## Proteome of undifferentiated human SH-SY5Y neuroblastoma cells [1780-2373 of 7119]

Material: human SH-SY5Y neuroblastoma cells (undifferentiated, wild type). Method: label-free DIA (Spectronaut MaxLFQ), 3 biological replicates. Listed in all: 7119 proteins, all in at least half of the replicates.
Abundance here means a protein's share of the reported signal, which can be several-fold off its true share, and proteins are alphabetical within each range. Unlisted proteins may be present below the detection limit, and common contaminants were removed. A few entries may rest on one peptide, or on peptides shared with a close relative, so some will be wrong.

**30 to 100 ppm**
A0A8I5KWQ7 – Krev interaction trapped protein 1
AAAS – Aladin
AAMDC – Mth938 domain-containing protein
AARSD1 – Alanyl-tRNA editing protein Aarsd1
AASDHPPT – L-aminoadipate-semialdehyde dehydrogenase-phosphopantetheinyl transferase
ABCD3 – ATP-binding cassette sub-family D member 3
ABCE1 – ATP-binding cassette sub-family E member 1
ABHD10 – Palmitoyl-protein thioesterase ABHD10, mitochondrial
ACBD6 – Acyl-CoA-binding domain-containing protein 6
ACOT13 – Acyl-coenzyme A thioesterase 13
ACOX1 – Peroxisomal acyl-coenzyme A oxidase 1
ACSL1 – Long-chain-fatty-acid--CoA ligase 1
ACTR1B – Beta-centractin
ACYP1 – Acylphosphatase-1
ADAM10 – Disintegrin and metalloproteinase domain-containing protein 10
ADAM15 – Disintegrin and metalloproteinase domain-containing protein 15
ADD1 – Alpha-adducin
ADGRL2 – Adhesion G protein-coupled receptor L2
ADNP – Activity-dependent neuroprotector homeobox protein
ADO – 2-aminoethanethiol dioxygenase
ADSL – Adenylosuccinate lyase
AFG2A – ATPase family gene 2 protein homolog A
AGL – Glycogen debranching enzyme
AHCTF1 – Protein ELYS
AHCYL2 – Adenosylhomocysteinase 3
AIDA – Axin interactor, dorsalization-associated protein
AKAP9 – A-kinase anchor protein 9
AKT3 – RAC-gamma serine/threonine-protein kinase
ALDH3A2 – Aldehyde dehydrogenase family 3 member A2
AP2S1 – AP-2 complex subunit sigma
AP3B2 – AP-3 complex subunit beta-2
APOO – MICOS complex subunit MIC26
AQR – RNA helicase aquarius
ARFGAP2 – ADP-ribosylation factor GTPase-activating protein 2
ARFIP1 – Arfaptin-1
ARHGEF7 – Isoform of Q14155, Rho guanine nucleotide exchange factor 7
ARID1A – AT-rich interactive domain-containing protein 1A
ARL1 – ADP-ribosylation factor-like protein 1
ARMC10 – Armadillo repeat-containing protein 10
ARMCX3 – Armadillo repeat-containing X-linked protein 3
ARPC1A – Actin-related protein 2/3 complex subunit 1A
ASAH1 – Acid ceramidase
ATAD1 – Outer mitochondrial transmembrane helix translocase
ATP11C – Phospholipid-transporting ATPase IG
ATP6V1C1 – V-type proton ATPase subunit C 1
ATP6V1D – V-type proton ATPase subunit D
ATP6V1G1 – V-type proton ATPase subunit G 1
ATRX – Transcriptional regulator ATRX
AZI2 – 5-azacytidine-induced protein 2
BBX – HMG box transcription factor BBX
BCL7A – B-cell CLL/lymphoma 7 protein family member A
BIN1 – Myc box-dependent-interacting protein 1
BLVRB – Flavin reductase (NADPH)
BOP1 – Ribosome biogenesis protein BOP1
BPNT2 – Golgi-resident adenosine 3',5'-bisphosphate 3'-phosphatase
BTAF1 – TATA-binding protein-associated factor 172
C11orf98 – Uncharacterized protein C11orf98
CACNA2D2 – Voltage-dependent calcium channel subunit alpha-2/delta-2
CADM1 – Cell adhesion molecule 1
CAMK2D – Calcium/calmodulin-dependent protein kinase type II subunit delta
CAPNS1 – Calpain small subunit 1
CARM1 – Histone-arginine methyltransferase CARM1
CAT – Catalase
CCDC150 – Coiled-coil domain-containing protein 150
CCDC25 – Coiled-coil domain-containing protein 25
CCDC51 – Mitochondrial potassium channel
CDC16 – Cell division cycle protein 16 homolog
CDC34 – Ubiquitin-conjugating enzyme E2 R1
CDC40 – Pre-mRNA-processing factor 17
CEBPZ – CCAAT/enhancer-binding protein zeta
CFAP20 – Cilia- and flagella-associated protein 20
CHD2 – Chromodomain-helicase-DNA-binding protein 2
CHERP – Calcium homeostasis endoplasmic reticulum protein
CHORDC1 – Cysteine and histidine-rich domain-containing protein 1
CHRAC1 – Chromatin accessibility complex protein 1
CHTOP – Chromatin target of PRMT1 protein
CKMT1A – Creatine kinase U-type, mitochondrial
CLASP1 – CLIP-associating protein 1
CLGN – Calmegin
CLIP2 – CAP-Gly domain-containing linker protein 2
CLPB – Mitochondrial disaggregase
CLPP – ATP-dependent Clp protease proteolytic subunit, mitochondrial
CLPX – ATP-dependent clpX-like chaperone, mitochondrial
CLTB – Clathrin light chain B
CMBL – Carboxymethylenebutenolidase homolog
CNIH4 – Protein cornichon homolog 4
CNOT9 – CCR4-NOT transcription complex subunit 9
CNTFR – Ciliary neurotrophic factor receptor subunit alpha
CNTN1 – Contactin-1
COA4 – Cytochrome c oxidase assembly factor 4 homolog, mitochondrial
COLGALT1 – Procollagen galactosyltransferase 1
COPS3 – COP9 signalosome complex subunit 3
COPS7B – COP9 signalosome complex subunit 7b
CORO1A – Coronin-1A
CORO7 – Coronin-7
CPLANE1 – Ciliogenesis and planar polarity effector 1
CPOX – Oxygen-dependent coproporphyrinogen-III oxidase, mitochondrial
CPSF1 – Cleavage and polyadenylation specificity factor subunit 1
CPT1A – Carnitine O-palmitoyltransferase 1, liver isoform
CPT2 – Carnitine O-palmitoyltransferase 2, mitochondrial
CREB1 – Cyclic AMP-responsive element-binding protein 1
CRNKL1 – Crooked neck-like protein 1
CROCC – Rootletin
CSK – Tyrosine-protein kinase CSK
CSTF3 – Cleavage stimulation factor subunit 3
CTBP2 – C-terminal-binding protein 2
CTPS2 – CTP synthase 2
CUL3 – Cullin-3
CUL5 – Cullin-5
CWC15 – Spliceosome-associated protein CWC15 homolog
CWF19L1 – CWF19-like protein 1
CYB5A – Cytochrome b5
CYP11B2 – Cytochrome P450 11B2, mitochondrial
CZIB – CXXC motif containing zinc binding protein
DCAF7 – DDB1- and CUL4-associated factor 7
DCAKD – Dephospho-CoA kinase domain-containing protein
DDC – Aromatic-L-amino-acid decarboxylase
DDX41 – Probable ATP-dependent RNA helicase DDX41
DDX50 – ATP-dependent RNA helicase DDX50
DDX54 – ATP-dependent RNA helicase DDX54
DDX56 – Probable ATP-dependent RNA helicase DDX56
DERA – Deoxyribose-phosphate aldolase
DHPS – Deoxyhypusine synthase
DHX36 – ATP-dependent DNA/RNA helicase DHX36
DHX37 – Probable ATP-dependent RNA helicase DHX37
DIMT1 – Dimethyladenosine transferase
DNAAF5 – Dynein axonemal assembly factor 5
DNAJA3 – DnaJ homolog subfamily A member 3, mitochondrial
DNAJC10 – DnaJ homolog subfamily C member 10
DNAJC2 – DnaJ homolog subfamily C member 2
DNMT3A – DNA (cytosine-5)-methyltransferase 3A
DNPH1 – 5-hydroxymethyl-dUMP N-hydrolase
DNTTIP1 – Deoxynucleotidyltransferase terminal-interacting protein 1
DOCK4 – Dedicator of cytokinesis protein 4
DPCD – Protein DPCD
DPF2 – Zinc finger protein ubi-d4
DPM3 – Dolichol-phosphate mannosyltransferase subunit 3
DPY19L1 – Isoform of Q2PZI1, Probable C-mannosyltransferase DPY19L1
E9PSI1 – readthrough, Transmembrane 9 superfamily member
ECI2 – Enoyl-CoA delta isomerase 2
EFHD2 – EF-hand domain-containing protein D2
EGFR – Epidermal growth factor receptor
EHD4 – EH domain-containing protein 4
EIF2B4 – Translation initiation factor eIF2B subunit delta
EIF2B5 – Translation initiation factor eIF2B subunit epsilon
ELL – RNA polymerase II elongation factor ELL
ELMOD2 – ELMO domain-containing protein 2
ELP1 – Elongator complex protein 1
EMC1 – Isoform of Q8N766, ER membrane protein complex subunit 1
ENDOG – Endonuclease G, mitochondrial
EPB41L2 – Band 4.1-like protein 2
EPHX1 – Epoxide hydrolase 1
EPS15L1 – Epidermal growth factor receptor substrate 15-like 1
ERGIC1 – Endoplasmic reticulum-Golgi intermediate compartment protein 1
ERLIN2 – Erlin-2
EXOC3 – Exocyst complex component 3
EXOC7 – Exocyst complex component 7
EXOSC10 – Exosome complex component 10
EXOSC2 – Exosome complex component RRP4
EXOSC3 – Exosome complex component RRP40
EXOSC6 – Exosome complex component MTR3
EXOSC9 – Exosome complex component RRP45
FADS2 – Acyl-CoA 6-desaturase
FAF2 – FAS-associated factor 2
FAHD1 – Oxaloacetate tautomerase FAHD1, mitochondrial
FARP1 – FERM, ARHGEF and pleckstrin domain-containing protein 1
FBLIM1 – Filamin-binding LIM protein 1
FDXR – NADPH:adrenodoxin oxidoreductase, mitochondrial
FKBP14 – Peptidyl-prolyl cis-trans isomerase FKBP14
FKBP7 – Peptidyl-prolyl cis-trans isomerase FKBP7
FLAD1 – FAD synthase
FLII – Protein flightless-1 homolog
FNBP1L – Formin-binding protein 1-like
FOXK1 – Forkhead box protein K1
FSD1 – Fibronectin type III and SPRY domain-containing protein 1
FUNDC2 – FUN14 domain-containing protein 2
GAA – Lysosomal alpha-glucosidase
GAB2 – GRB2-associated-binding protein 2
GALK1 – Galactokinase
GAMT – Guanidinoacetate N-methyltransferase
GAPVD1 – GTPase-activating protein and VPS9 domain-containing protein 1
GATAD2A – Transcriptional repressor p66-alpha
GATAD2B – Transcriptional repressor p66-beta
GCA – Grancalcin
GCC1 – GRIP and coiled-coil domain-containing protein 1
GCDH – Glutaryl-CoA dehydrogenase, mitochondrial
GEMIN5 – Gem-associated protein 5
GET4 – Golgi to ER traffic protein 4 homolog
GFOD2 – Glucose-fructose oxidoreductase domain-containing protein 2
GHITM – Growth hormone-inducible transmembrane protein
GIGYF2 – GRB10-interacting GYF protein 2
GINS3 – DNA replication complex GINS protein PSF3
GINS4 – DNA replication complex GINS protein SLD5
GIT1 – ARF GTPase-activating protein GIT1
GLB1 – Beta-galactosidase
GLG1 – Golgi apparatus protein 1
GLTP – Glycolipid transfer protein
GMPPB – Mannose-1-phosphate guanylyltransferase catalytic subunit beta
GMPR2 – GMP reductase 2
GNA13 – Guanine nucleotide-binding protein subunit alpha-13
GNG4 – Guanine nucleotide-binding protein G(I)/G(S)/G(O) subunit gamma-4
GNPNAT1 – Glucosamine 6-phosphate N-acetyltransferase
GOLGA2 – Golgin subfamily A member 2
GORASP2 – Golgi reassembly-stacking protein 2
GPD2 – Glycerol-3-phosphate dehydrogenase, mitochondrial
GPKOW – G-patch domain and KOW motifs-containing protein
GRK2 – Beta-adrenergic receptor kinase 1
GRWD1 – Glutamate-rich WD repeat-containing protein 1
GSN – Gelsolin
GSTM2 – Glutathione S-transferase Mu 2
GTF2F1 – General transcription factor IIF subunit 1
GTF3C4 – General transcription factor 3C polypeptide 4
GTPBP1 – GTP-binding protein 1
GYS1 – Glycogen [starch] synthase, muscle
H3BN98 – readthrough, 40S ribosomal protein S15a
HCCS – Holocytochrome c-type synthase
HDAC1 – Histone deacetylase 1
HDGFL3 – Hepatoma-derived growth factor-related protein 3
HDHD2 – Haloacid dehalogenase-like hydrolase domain-containing protein 2
HDHD5 – Haloacid dehalogenase-like hydrolase domain-containing 5
HEATR1 – HEAT repeat-containing protein 1
HELLS – Lymphoid-specific helicase
HEXB – Beta-hexosaminidase subunit beta
HIKESHI – Protein Hikeshi
HINT2 – Adenosine 5'-monophosphoramidase HINT2
HMBS – Porphobilinogen deaminase
HMGCL – Hydroxymethylglutaryl-CoA lyase, mitochondrial
HNRNPH2 – Heterogeneous nuclear ribonucleoprotein H2
HPF1 – Histone PARylation factor 1
HSBP1 – Heat shock factor-binding protein 1
HSD17B12 – Very-long-chain 3-oxoacyl-CoA reductase
HSD17B8 – (3R)-3-hydroxyacyl-CoA dehydrogenase
HSDL2 – Hydroxysteroid dehydrogenase-like protein 2
HSP90AA2P – Heat shock protein HSP 90-alpha A2
HTATSF1 – 17S U2 SnRNP complex component HTATSF1
IFT25 – Intraflagellar transport protein 25 homolog
IFT27 – Intraflagellar transport protein 27 homolog
ILKAP – Integrin-linked kinase-associated serine/threonine phosphatase 2C
INPP5F – Phosphatidylinositide phosphatase SAC2
IPO8 – Importin-8
IRF2BP1 – Interferon regulatory factor 2-binding protein 1
IRF2BPL – Probable E3 ubiquitin-protein ligase IRF2BPL
ISL1 – Insulin gene enhancer protein ISL-1
IST1 – IST1 homolog
ISY1 – Pre-mRNA-splicing factor ISY1 homolog
ITM2C – Integral membrane protein 2C
ITSN1 – Intersectin-1
IWS1 – Protein IWS1 homolog
JAM3 – Junctional adhesion molecule C
KCTD1 – BTB/POZ domain-containing protein KCTD1
KDM1A – Lysine-specific histone demethylase 1A
KDM4B – Lysine-specific demethylase 4B
KIF11 – Kinesin-like protein KIF11
KIF21B – Kinesin-like protein KIF21B
KLF12 – Krueppel-like factor 12
KRAS – GTPase KRas
KRR1 – KRR1 small subunit processome component homolog
LACTB2 – Endoribonuclease LACTB2
LAMTOR4 – Ragulator complex protein LAMTOR4
LARP4B – La-related protein 4B
LARP7 – La-related protein 7
LAS1L – Ribosomal biogenesis protein LAS1L
LDAH – Lipid droplet-associated hydrolase
LEMD2 – LEM domain-containing protein 2
LGALS3 – Galectin-3
LIMCH1 – LIM and calponin homology domains-containing protein 1
LIMD2 – LIM domain-containing protein 2
LLGL1 – Lethal(2) giant larvae protein homolog 1
LNPK – Endoplasmic reticulum junction formation protein lunapark
LPCAT2 – Lysophosphatidylcholine acyltransferase 2
LRRFIP2 – Leucine-rich repeat flightless-interacting protein 2
LSM14A – Protein LSM14 homolog A
LSM2 – U6 snRNA-associated Sm-like protein LSm2
LSM6 – U6 snRNA-associated Sm-like protein LSm6
LSS – Lanosterol synthase
LYN – Tyrosine-protein kinase Lyn
M6PR – Cation-dependent mannose-6-phosphate receptor
MAB21L2 – Protein mab-21-like 2
MACF1 – Isoform of Q9UPN3, Microtubule-actin cross-linking factor 1, isoforms 1/2/3/5
MAFG – Transcription factor MafG
MAN1B1 – Endoplasmic reticulum mannosyl-oligosaccharide 1,2-alpha-mannosidase
MAP1LC3B2/MAP1LC3B – Microtubule-associated protein 1 light chain 3 beta 2
MAP1S – Microtubule-associated protein 1S
MAP2 – Microtubule-associated protein 2
MAP2K1 – Dual specificity mitogen-activated protein kinase kinase 1
MAPK3 – Mitogen-activated protein kinase 3
MCCC1 – Methylcrotonoyl-CoA carboxylase subunit alpha, mitochondrial
MCCC2 – Methylcrotonoyl-CoA carboxylase beta chain, mitochondrial
MEPCE – 7SK snRNA methylphosphate capping enzyme
METAP1 – Methionine aminopeptidase 1
METTL13 – eEF1A lysine and N-terminal methyltransferase
METTL15 – 12S rRNA N(4)-cytidine methyltransferase METTL15
METTL3 – N(6)-adenosine-methyltransferase catalytic subunit METTL3
MFAP1 – Microfibrillar-associated protein 1
MICAL1 – [F-actin]-monooxygenase MICAL1
MIEN1 – Migration and invasion enhancer 1
MMTAG2 – Multiple myeloma tumor-associated protein 2
MMUT – Methylmalonyl-CoA mutase, mitochondrial
MPC2 – Mitochondrial pyruvate carrier 2
MRI1 – Methylthioribose-1-phosphate isomerase
MRPL11 – Large ribosomal subunit protein uL11m
MRPL13 – Large ribosomal subunit protein uL13m
MRPL20 – Large ribosomal subunit protein bL20m
MRPL21 – Large ribosomal subunit protein bL21m
MRPL39 – Large ribosomal subunit protein mL39
MRPL44 – Large ribosomal subunit protein mL44
MRPL55 – Large ribosomal subunit protein mL55
MRPL9 – Large ribosomal subunit protein bL9m
MRPS10 – Small ribosomal subunit protein uS10m
MRPS11 – Small ribosomal subunit protein uS11m
MRPS14 – Small ribosomal subunit protein uS14m
MRPS18A – Large ribosomal subunit protein mL66
MRPS2 – Small ribosomal subunit protein uS2m
MRPS26 – Small ribosomal subunit protein mS26
MRPS28 – Small ribosomal subunit protein bS1m
MRPS31 – Small ribosomal subunit protein mS31
MRPS9 – Small ribosomal subunit protein uS9m
MRRF – Ribosome-recycling factor, mitochondrial
MYDGF – Myeloid-derived growth factor
MYO6 – Isoform of Q9UM54, Unconventional myosin-VI
MYOF – Myoferlin
NAA10 – N-alpha-acetyltransferase 10
NAA25 – N-alpha-acetyltransferase 25, NatB auxiliary subunit
NAE1 – NEDD8-activating enzyme E1 regulatory subunit
NAGLU – Alpha-N-acetylglucosaminidase
NCBP2 – Nuclear cap-binding protein subunit 2
NCDN – Neurochondrin
NCLN – BOS complex subunit NCLN
NDRG2 – Protein NDRG2
NDUFA10 – NADH dehydrogenase [ubiquinone] 1 alpha subcomplex subunit 10, mitochondrial
NDUFB1 – NADH dehydrogenase [ubiquinone] 1 beta subcomplex subunit 1
NDUFB8 – NADH dehydrogenase [ubiquinone] 1 beta subcomplex subunit 8, mitochondrial
NDUFV2 – NADH dehydrogenase [ubiquinone] flavoprotein 2, mitochondrial
NELFA – Negative elongation factor A
NELFB – Negative elongation factor B
NELFE – Negative elongation factor E
NHLRC2 – NHL repeat-containing protein 2
NHP2 – H/ACA ribonucleoprotein complex subunit 2
NIF3L1 – NIF3-like protein 1
NIT2 – Omega-amidase NIT2
NKRF – NF-kappa-B-repressing factor
NOMO3/NOMO2 – BOS complex subunit NOMO3
NOP14 – Nucleolar protein 14
NOVA1 – RNA-binding protein Nova-1
NOVA2 – RNA-binding protein Nova-2
NRF1 – Nuclear respiratory factor 1
NT5C – 5'(3')-deoxyribonucleotidase, cytosolic type
NUCB2 – Nucleobindin-2
NUDCD2 – NudC domain-containing protein 2
NUP35 – Nucleoporin NUP35
NUP37 – Nucleoporin Nup37
NUP50 – Nuclear pore complex protein Nup50
NUP62 – Nuclear pore glycoprotein p62
NUP85 – Nuclear pore complex protein Nup85
NUP88 – Nuclear pore complex protein Nup88
NXF1 – Nuclear RNA export factor 1
OGT – UDP-N-acetylglucosamine--peptide N-acetylglucosaminyltransferase 110 kDa subunit
OSBPL8 – Oxysterol-binding protein-related protein 8
OSGEP – tRNA N6-adenosine threonylcarbamoyltransferase
P3H1 – Prolyl 3-hydroxylase 1
PALLD – Palladin
PAPOLA – Poly(A) polymerase alpha
PBDC1 – Protein PBDC1
PBK – Lymphokine-activated killer T-cell-originated protein kinase
PBRM1 – Protein polybromo-1
PCBD1 – Pterin-4-alpha-carbinolamine dehydratase
PCCB – Propionyl-CoA carboxylase beta chain, mitochondrial
PCK2 – Phosphoenolpyruvate carboxykinase [GTP], mitochondrial
PCM1 – Isoform of Q15154, Pericentriolar material 1 protein
PCYOX1 – Prenylcysteine oxidase 1
PDCD11 – Protein RRP5 homolog
PDCL3 – Phosducin-like protein 3
PDE4D – 3',5'-cyclic-AMP phosphodiesterase 4D
PDLIM1 – PDZ and LIM domain protein 1
PDS5B – Sister chromatid cohesion protein PDS5 homolog B
PDXP – Chronophin
PES1 – Pescadillo homolog
PGP – Glycerol-3-phosphate phosphatase
PHAX – Phosphorylated adapter RNA export protein
PHIP – PH-interacting protein
PHYHIPL – Phytanoyl-CoA hydroxylase-interacting protein-like
PIAS4 – E3 SUMO-protein ligase PIAS4
PITPNA – Phosphatidylinositol transfer protein alpha isoform
PKN1 – Serine/threonine-protein kinase N1
PLCB1 – 1-phosphatidylinositol 4,5-bisphosphate phosphodiesterase beta-1
PLCB3 – 1-phosphatidylinositol 4,5-bisphosphate phosphodiesterase beta-3
PLEKHA5 – Pleckstrin homology domain-containing family A member 5
PLOD1 – Procollagen-lysine,2-oxoglutarate 5-dioxygenase 1
POGLUT1 – Protein O-glucosyltransferase 1
POLDIP2 – Polymerase delta-interacting protein 2
POLE3 – DNA polymerase epsilon subunit 3
POLR1B – DNA-directed RNA polymerase I subunit RPA2
POLR2B – DNA-directed RNA polymerase II subunit RPB2
POLR2D – DNA-directed RNA polymerase II subunit RPB4
PPA2 – Inorganic pyrophosphatase 2, mitochondrial
PPIG – Peptidyl-prolyl cis-trans isomerase G
PPIL3 – Peptidyl-prolyl cis-trans isomerase-like 3
PPM1A – Protein phosphatase 1A
PPP1R10 – Serine/threonine-protein phosphatase 1 regulatory subunit 10
PPP1R18 – Phostensin
PPP1R21 – Protein phosphatase 1 regulatory subunit 21
PPP2R2A – Serine/threonine-protein phosphatase 2A 55 kDa regulatory subunit B alpha isoform
PPP3R1 – Calcineurin subunit B type 1
PPP4C – Serine/threonine-protein phosphatase 4 catalytic subunit
PPP4R3A – Serine/threonine-protein phosphatase 4 regulatory subunit 3A
PRAF2 – PRA1 family protein 2
PRC1 – Protein regulator of cytokinesis 1
PRKAR1A – cAMP-dependent protein kinase type I-alpha regulatory subunit
PRKCA – Protein kinase C alpha type
PRP4K – Serine/threonine-protein kinase PRP4 homolog
PRPF40A – Pre-mRNA-processing factor 40 homolog A
PSAP – Prosaposin
PSMB5 – Proteasome subunit beta type-5
PSMG1 – Proteasome assembly chaperone 1
PSMG3 – Proteasome assembly chaperone 3
PTPN11 – Tyrosine-protein phosphatase non-receptor type 11
PTPN23 – Tyrosine-protein phosphatase non-receptor type 23
PTRHD1 – Putative peptidyl-tRNA hydrolase PTRHD1
PUM1 – Pumilio homolog 1
PUM3 – Pumilio homolog 3
PUS1 – Pseudouridylate synthase 1 homolog
PUS7 – Pseudouridylate synthase 7 homolog
PWP2 – Periodic tryptophan protein 2 homolog
PYGL – Glycogen phosphorylase, liver form
QPRT – Nicotinate-nucleotide pyrophosphorylase [carboxylating]
QTRT1 – Queuine tRNA-ribosyltransferase catalytic subunit 1
RAB4A – Ras-related protein Rab-4A
RAB5A – Ras-related protein Rab-5A
RAB8A – Ras-related protein Rab-8A
RABGGTA – Geranylgeranyl transferase type-2 subunit alpha
RAE1 – mRNA export factor RAE1
RAI1 – Retinoic acid-induced protein 1
RALB – Ras-related protein Ral-B
RAP1GDS1 – Rap1 GTPase-GDP dissociation stimulator 1
RAVER1 – Isoform of Q8IY67, Ribonucleoprotein PTB-binding 1
RBM10 – RNA-binding protein 10
RBM12B – RNA-binding protein 12B
RBM17 – Splicing factor 45
RBM26 – RNA-binding protein 26
RBM28 – RNA-binding protein 28
RECQL5 – ATP-dependent DNA helicase Q5
REPS1 – RalBP1-associated Eps domain-containing protein 1
RETREG3 – Reticulophagy regulator 3
RHOG – Rho-related GTP-binding protein RhoG
RIC8B – Chaperone Ric-8B
RLIG1 – RNA ligase 1
RNASEH2A – Ribonuclease H2 subunit A
RNF181 – E3 ubiquitin-protein ligase RNF181
RNF185 – E3 ubiquitin-protein ligase RNF185
RNF2 – E3 ubiquitin-protein ligase RING2
RPF2 – Ribosome production factor 2 homolog
RPL39/RPL39P5 – Large ribosomal subunit protein eL39
RRP9 – U3 small nucleolar RNA-interacting protein 2
RSF1 – Remodeling and spacing factor 1
RSU1 – Ras suppressor protein 1
RTCA – RNA 3'-terminal phosphate cyclase
RTF1 – RNA polymerase-associated protein RTF1 homolog
RUFY1 – RUN and FYVE domain-containing protein 1
SACM1L – Phosphatidylinositol-3-phosphatase SAC1
SAFB2 – Scaffold attachment factor B2
SAR1B – Small COPII coat GTPase SAR1B
SARM1 – NAD(+) hydrolase SARM1
SARNP – SAP domain-containing ribonucleoprotein
SCAMP1 – Secretory carrier-associated membrane protein 1
SCO1 – Protein SCO1 homolog, mitochondrial
SCPEP1 – Retinoid-inducible serine carboxypeptidase
SCRIB – Protein scribble homolog
SDC1 – Syndecan-1
SDHA – Succinate dehydrogenase [ubiquinone] flavoprotein subunit, mitochondrial
SEC23A – Protein transport protein Sec23A
SEC24D – Protein transport protein Sec24D
SENP3 – Sentrin-specific protease 3
SGTB – Small glutamine-rich tetratricopeptide repeat-containing protein beta
SKIC8 – Superkiller complex protein 8
SKP1 – S-phase kinase-associated protein 1
SLAIN2 – SLAIN motif-containing protein 2
SLC25A1 – Tricarboxylate transport protein, mitochondrial
SLC25A10 – Mitochondrial dicarboxylate carrier
SLC2A1 – Solute carrier family 2, facilitated glucose transporter member 1
SLC35A4 – SLC35A4 upstream open reading frame protein
SLC35B2 – Adenosine 3'-phospho 5'-phosphosulfate transporter 1
SMARCB1 – SWI/SNF-related matrix-associated actin-dependent regulator of chromatin subfamily B member 1
SMARCD2 – SWI/SNF-related matrix-associated actin-dependent regulator of chromatin subfamily D member 2
SMCHD1 – Structural maintenance of chromosomes flexible hinge domain-containing protein 1
SMPD4 – Isoform of Q9NXE4, Sphingomyelin phosphodiesterase 4
SNAP23 – Synaptosomal-associated protein 23
SNRPB2 – U2 small nuclear ribonucleoprotein B''
SNX27 – Sorting nexin-27
SNX4 – Sorting nexin-4
SNX5 – Sorting nexin-5
SOD2 – Superoxide dismutase [Mn], mitochondrial
SPCS1 – Isoform of Q9Y6A9, Signal peptidase complex subunit 1
SPTB – Spectrin beta chain, erythrocytic
SRSF4 – Serine/arginine-rich splicing factor 4
SS18 – Protein SSXT
STAG2 – Cohesin subunit SA-2
STAM – Signal transducing adapter molecule 1
STK39 – STE20/SPS1-related proline-alanine-rich protein kinase
STRN4 – Striatin-4
STT3B – Dolichyl-diphosphooligosaccharide--protein glycosyltransferase subunit STT3B
STX12 – Syntaxin-12
STX1A – Syntaxin-1A
SUCLG2 – Succinate--CoA ligase [GDP-forming] subunit beta, mitochondrial
SUPT5H – Transcription elongation factor SPT5
TARS2 – Threonine--tRNA ligase, mitochondrial
TBL1XR1 – F-box-like/WD repeat-containing protein TBL1XR1
TBRG4 – FAST kinase domain-containing protein 4
TCAF1 – TRPM8 channel-associated factor 1
TERF2IP – Telomeric repeat-binding factor 2-interacting protein 1
TEX10 – Testis-expressed protein 10
TEX2 – Testis-expressed protein 2
TGIF2LX – Homeobox protein TGIF2LX
THOC1 – THO complex subunit 1
THSD7A – Thrombospondin type-1 domain-containing protein 7A
THUMPD1 – THUMP domain-containing protein 1
THY1 – Thy-1 membrane glycoprotein
TIAL1 – Nucleolysin TIAR
TIMELESS – Protein timeless homolog
TIMM8A – Mitochondrial import inner membrane translocase subunit Tim8 A
TIMM9 – Mitochondrial import inner membrane translocase subunit Tim9
TJP1 – Tight junction protein 1
TMED2 – Transmembrane emp24 domain-containing protein 2
TMEM126A – Transmembrane protein 126A
TMEM167A – Protein kish-A
TMEM205 – Transmembrane protein 205
TMEM33 – Transmembrane protein 33
TMOD1 – Tropomodulin-1
TMT1A – Thiol S-methyltransferase TMT1A
TMX3 – Protein disulfide-isomerase TMX3
TNPO2 – Transportin-2
TNPO3 – Transportin-3
TONSL – Tonsoku-like protein
TPD52 – Tumor protein D52
TPPP3 – Tubulin polymerization-promoting protein family member 3
TRIP12 – Isoform of Q14669, E3 ubiquitin-protein ligase TRIP12
TRMT6 – tRNA (adenine(58)-N(1))-methyltransferase non-catalytic subunit TRM6
TRO – Trophinin
TSPYL5 – Testis-specific Y-encoded-like protein 5
TSR1 – Pre-rRNA-processing protein TSR1 homolog
TUT7 – Terminal uridylyltransferase 7
TWF1 – Twinfilin-1
UBA3 – NEDD8-activating enzyme E1 catalytic subunit
UBE2C – Ubiquitin-conjugating enzyme E2 C
UBE2G1 – Ubiquitin-conjugating enzyme E2 G1
UBE2S – Ubiquitin-conjugating enzyme E2 S
UBE2Z – Ubiquitin-conjugating enzyme E2 Z
UBE3A – Ubiquitin-protein ligase E3A
UBFD1 – Ubiquitin domain-containing protein UBFD1
UBL4A – Ubiquitin-like protein 4A
UBR2 – E3 ubiquitin-protein ligase UBR2
UBR7 – Putative E3 ubiquitin-protein ligase UBR7
UBXN7 – UBX domain-containing protein 7
UGP2 – UTP--glucose-1-phosphate uridylyltransferase
UHRF1 – E3 ubiquitin-protein ligase UHRF1
UNC45A – Protein unc-45 homolog A
UQCRB – Cytochrome b-c1 complex subunit 7
USP10 – Ubiquitin carboxyl-terminal hydrolase 10
USP11 – Isoform of P51784, Ubiquitin carboxyl-terminal hydrolase
USP39 – Ubiquitin carboxyl-terminal hydrolase 39
USP9X – Ubiquitin carboxyl-terminal hydrolase 9X
UTP20 – Small subunit processome component 20 homolog
VASP – Vasodilator-stimulated phosphoprotein
VDAC3 – Non-selective voltage-gated ion channel VDAC3
VIPAS39 – Spermatogenesis-defective protein 39 homolog
VKORC1L1 – Isoform of Q8N0U8, Vitamin-K-epoxide reductase (warfarin-sensitive)
VMP1 – Vacuole membrane protein 1
VPS25 – Vacuolar protein-sorting-associated protein 25
VPS33B – Vacuolar protein sorting-associated protein 33B
VPS4A – Vacuolar protein sorting-associated protein 4A
VWA8 – von Willebrand factor A domain-containing protein 8
WASF2 – Actin-binding protein WASF2
WDHD1 – WD repeat and HMG-box DNA-binding protein 1
WDR12 – Ribosome biogenesis protein WDR12
WDR3 – WD repeat-containing protein 3
WDR33 – pre-mRNA 3' end processing protein WDR33
WDR43 – WD repeat-containing protein 43
WDR82 – WD repeat-containing protein 82
WIPF1 – WAS/WASL-interacting protein family member 1
WIZ – Protein Wiz
XAB2 – Pre-mRNA-splicing factor SYF1
XPO7 – Exportin-7
XRCC1 – DNA repair protein XRCC1
YAP1 – Transcriptional coactivator YAP1
YARS2 – Tyrosine--tRNA ligase, mitochondrial
YIF1B – Protein YIF1B
YLPM1 – YLP motif-containing protein 1
YME1L1 – ATP-dependent zinc metalloprotease YME1L1
YTHDF3 – YTH domain-containing family protein 3
ZC3H11A – Zinc finger CCCH domain-containing protein 11A
ZC3H14 – Zinc finger CCCH domain-containing protein 14
ZC3H4 – Zinc finger CCCH domain-containing protein 4
ZFR – Zinc finger RNA-binding protein
ZMPSTE24 – CAAX prenyl protease 1 homolog
ZNF598 – E3 ubiquitin-protein ligase ZNF598